Moca-cyp (Moca-cyp, isoform A), Drosophila melanogaster [Q9VAW1]

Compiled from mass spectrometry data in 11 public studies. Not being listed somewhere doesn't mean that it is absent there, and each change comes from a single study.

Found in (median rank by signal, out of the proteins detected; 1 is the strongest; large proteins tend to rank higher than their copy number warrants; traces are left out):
prepupa: no. 230 of 6900 (1 study)
head: no. 1400 of 5800 (2 studies, 900 to 1900)
larva: no. 1400 of 5100 (2 studies, 140 to 2600)
testis: no. 2700 of 5700 (1 study)
S2R+ cells: no. 2800 of 4200 (1 study)

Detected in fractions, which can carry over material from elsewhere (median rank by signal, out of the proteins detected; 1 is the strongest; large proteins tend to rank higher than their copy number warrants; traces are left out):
L2-4 cells, final pellet: no. 580 of 3300 (1 study)
embryo, nucleus: no. 870 of 3600 (1 study)

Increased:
heterozygous atg2 mutation vs mtDNA mutator alone — whole third instar Drosophila melanogaster larvae — 1.9x (n=4)
Fl(2)d knockdown vs lacZ control knockdown — Drosophila S2R+ cells — 1.9x (n=4)

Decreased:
P. entomophila infection (16 h) vs uninfected — dissected guts of adult female Drosophila melanogaster — 1.6x (n=5)

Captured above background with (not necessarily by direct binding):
UV crosslinked vs non-crosslinked — oligo-dT polyA+ RNA pull-downs from Drosophila S2 cells — 5.7x (n=3)
formaldehyde crosslinked vs non-crosslinked — oligo-dT polyA+ RNA pull-downs from Drosophila S2 cells — 5.5x (n=3)

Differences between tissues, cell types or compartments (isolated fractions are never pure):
jump muscle vs flight muscle — Drosophila melanogaster — 2.1x higher (n=2)